Serpina4 (Serpin family A member 4) in Rattus norvegicus

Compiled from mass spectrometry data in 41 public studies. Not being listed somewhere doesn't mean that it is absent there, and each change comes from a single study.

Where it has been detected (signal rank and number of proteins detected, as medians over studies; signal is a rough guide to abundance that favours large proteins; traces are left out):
blood plasma; #72 of 230 (3 studies, 37 to 92)
cerebrospinal fluid; #180 of 480 (1 study)
left atrium; #710 of 5600 (1 study)
right atrium; #730 of 5700 (1 study)
bronchoalveolar lavage fluid; #250 of 470 (1 study)
glomerulus; #1100 of 6200 (1 study)
kidney tubules; #1100 of 5900 (1 study)
right ventricle; #1100 of 5300 (1 study)
lung; #1300 of 7600 (2 studies)
left ventricle; #1100 of 5400 (1 study)
heart; #1100 of 4300 (8 studies, middle half 990 to 1200)
neurointermediate lobe of pituitary; #1500 of 7400 (2 studies, 1300 to 1700)
kidney; #1600 of 7300 (3 studies, 1600 to 3000)
heart left ventricle; #1100 of 3300 (4 studies, 800 to 1700)
blood; #810 of 1400 (1 study)
urine; #1000 of 1900 (1 study)
biotube graft; #940 of 1600 (1 study)
heart primordium; #2200 of 7200 (1 study)
liver; #1700 of 3700 (7 studies, 420 to 2100)
submandibular gland; #1900 of 4700 (1 study)
cochlea; #1400 of 2000 (1 study)
primitive heart tube; #2800 of 7100 (1 study)
skeletal muscle; #2100 of 3400 (1 study)
thymus; #2500 of 3800 (1 study)
prostate; #2600 of 3900 (1 study)
cerebellum molecular layer; #3400 of 5100 (1 study)
frontal cortex; #4600 of 6700 (1 study)

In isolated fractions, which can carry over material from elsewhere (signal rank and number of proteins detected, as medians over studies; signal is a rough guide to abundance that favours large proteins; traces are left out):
primary hepatocytes, culture medium; #210 of 720 (1 study)
liver, microsomes; #1200 of 5400 (1 study)

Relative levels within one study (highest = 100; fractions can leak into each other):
lung 100, skeletal muscle 43, kidney 30, testis 14

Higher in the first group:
left ventricular myocardium of adult male Sprague-Dawley rats | 4 h after 13.5 min ischemia-reperfusion vs early time point, without preconditioning | 2.5× (n=8)
liver of adult female Wistar rats | pregnancy (day 18 of gestation) vs non-pregnant | 1.6× (n=7)
lung tissue of rats | 3 h after oleic acid vs before treatment | 3.4× (n=3)
lung tissue of rats | 6 h after oleic acid vs before treatment | 2.8× (n=3)
spinal cord of adult Sprague-Dawley rats | cryoapplication spinal cord injury site vs intact (15 h) | 11× (n=2)

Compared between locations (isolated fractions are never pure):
femoral bone tissue of rats | defect callus with scaffold vs contralateral bone, diabetic rats, 21 days | 1.9× higher (n=4)
heart tissue of rats | left atrium vs left ventricle | 1.7× higher (n=3)
Rattus norvegicus | lung vs kidney | 3.1× higher (n=4)
heart tissue of rats | right atrium vs right ventricle | 1.6× higher (n=3)
Rattus norvegicus | leg muscle vs kidney | 1.6× higher (n=4)